# 5570237 Double-stranded RNA-binding protein zn72d in Aedes aegypti

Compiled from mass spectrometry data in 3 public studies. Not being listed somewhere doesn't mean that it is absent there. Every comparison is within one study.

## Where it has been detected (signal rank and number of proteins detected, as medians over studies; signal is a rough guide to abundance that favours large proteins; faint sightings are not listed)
- testis (Aedes aegypti with Wolbachia pipientis): rank 560 of 2400 (1 study)
- Aag-2 cells: rank 670 of 1400 (1 study)
- Aag-2 cells (Aedes aegypti with Chikungunya virus): rank 660 of 1300 (1 study)
- larva: rank 550 of 860 (1 study)

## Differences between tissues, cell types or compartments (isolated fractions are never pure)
- early embryo vs testis, in Aedes aegypti: quantified only in testis (n=3)